# Homo sapiens MBL2, Mannose-binding protein C

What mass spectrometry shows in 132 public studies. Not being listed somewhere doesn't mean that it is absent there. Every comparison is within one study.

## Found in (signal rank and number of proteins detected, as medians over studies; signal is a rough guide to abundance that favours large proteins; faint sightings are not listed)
- surgical drain fluid	no. 360 of 1700 (1 study)
- synovial fluid	no. 210 of 490 (1 study)
- blood serum	no. 210 of 400 (20 studies, middle half 170 to 240)
- blood plasma (Homo sapiens with Severe acute respiratory syndrome coronavirus 2)	no. 190 of 290 (1 study)
- blood plasma	no. 220 of 390 (36 studies, middle half 200 to 260)
- follicular fluid	no. 280 of 590 (2 studies, 140 to 410)
- drain fluid	no. 450 of 1500 (1 study)
- liver	no. 940 of 4800 (18 studies, middle half 660 to 1200)
- hepatocytes	no. 830 of 3500 (7 studies, 740 to 970)
- wound fluid	no. 390 of 750 (1 study)
- inner annulus fibrosus	no. 510 of 970 (1 study)
- primary hepatocytes	no. 1300 of 4900 (3 studies, 680 to 1500)
- outer annulus fibrosus	no. 750 of 1500 (1 study)
- gingival crevicular fluid (Homo sapiens with microbial community)	no. 950 of 2500 (1 study)
- hepatocyte spheroids	no. 1200 of 3200 (3 studies, 870 to 1800)
- mitral valve	no. 1300 of 3000 (1 study)
- aortic valve	no. 1500 of 3800 (1 study)
- intervertebral disc	no. 930 of 1400 (1 study)
- kidney	no. 1700 of 4500 (1 study)
- bronchoalveolar lavage fluid	no. 1200 of 2000 (1 study)
- mural thrombus	no. 1200 of 1700 (1 study)
- carotid atherosclerotic plaque	no. 2000 of 4400 (1 study)
- liver spheroids	no. 2800 of 5900 (1 study)
- liver metastasis	no. 4000 of 7000 (1 study)
- Huh7 cells	no. 4300 of 7400 (1 study)
- metastatic pancreatic ductal adenocarcinoma tumor	no. 4300 of 7000 (1 study)
- VL-17A cells	no. 4200 of 6100 (1 study)
- HepG2 cells	no. 4700 of 7300 (1 study)
- breast	no. 5100 of 7300 (1 study)
- ovarian tumor	no. 6100 of 8900 (1 study)

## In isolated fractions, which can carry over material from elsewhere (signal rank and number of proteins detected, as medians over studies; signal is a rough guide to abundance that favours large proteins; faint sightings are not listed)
- blood plasma, perchloric acid-soluble fraction	no. 120 of 660 (1 study)
- blood plasma, depleted of abundant proteins	no. 150 of 840 (17 studies, middle half 130 to 180)
- blood serum, depleted of abundant proteins	no. 150 of 800 (8 studies, middle half 120 to 190)
- liver, microsomes	no. 440 of 3800 (1 study)

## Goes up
- term vs second trimester gestation [extracellular vesicles isolated from human amniotic fluid]: 2.9x (n=6)
- subarachnoid hemorrhage vs control [cerebrospinal fluid from human patients]: 3.2x (n=4)
- hepatocellular carcinoma vs intrahepatic cholangiocarcinoma on normal liver [fresh-frozen tumour tissue from patients with liver or bile duct cancers]: 8.5x (n=6)
- reconditioning with whole blood vs decellularized [tissue-engineered human veins]: 5.4x (n=15)

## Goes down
- adrenocortical tumour vs normal adrenal tissue [adrenal gland tissue from children]: 1.9x (n=32)
- MIS-C acute stage vs febrile viral infection [blood plasma of children]: 1.8x (n=16)
- triple-negative breast tumor vs matched adjacent non-tumor tissue [surgically resected breast tissue from patients with triple-negative breast cancer]: 3.5x (n=9)
- hepatocellular carcinoma tumor vs adjacent non-tumor tissue [liver tissue from patients with hepatocellular carcinoma]: 4.4x (n=124)
- hepatocellular carcinoma tumor vs matched adjacent non-tumor tissue [liver tissue of hepatocellular carcinoma patients]: 4.3x (n=8)
- lymphocyte-rich hepatocellular carcinoma vs adjacent normal tissue [formalin-fixed paraffin-embedded liver tissue from patients with hepatocellular carcinoma]: 2.7x (n=13)
- 100 mM ethanol for 48 h vs untreated [human VL-17A cells (HepG2 derivative overexpressing alcohol dehydrogenase and CYP2E1)]: 5.6x (n=5)

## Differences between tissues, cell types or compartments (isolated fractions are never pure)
- extracellular vesicles vs neat plasma [Homo sapiens blood plasma]: 2.4x higher (n=2, technical repeats)
- hepatic stellate cells vs hepatocytes [Homo sapiens]: quantified only in Hepatocytes (n=3)